Arabidopsis thaliana At5g42770 – (thale cress) hypothetical protein [AT5G42770]

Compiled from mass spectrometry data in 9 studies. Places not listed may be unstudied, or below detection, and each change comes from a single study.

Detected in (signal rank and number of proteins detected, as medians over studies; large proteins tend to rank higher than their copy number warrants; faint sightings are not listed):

leaf	#2200 of 3700 (3 studies, 310 to 2900)
dry seed	#1900 of 2800 (1 study)
seedling	#2900 of 5400 (4 studies, 2600 to 4000)
whole plant	#2800 of 4600 (2 studies, 2500 to 3000)

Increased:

carbon starvation vs control with carbon, in Arabidopsis thaliana Col-0 plants: 1.5-fold (n=4)
carbon starvation vs control with carbon, in atg8 nine-gene mutant, in Arabidopsis thaliana plants: 1.6-fold (n=4)

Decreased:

72 h white light vs 0 h (etiolated), in whole seedlings of Arabidopsis thaliana Col-0 grown 3 days in the dark: 2.3-fold (n=3)
96 h white light vs 0 h (etiolated), in whole seedlings of Arabidopsis thaliana Col-0 grown 3 days in the dark: 2.6-fold (n=3)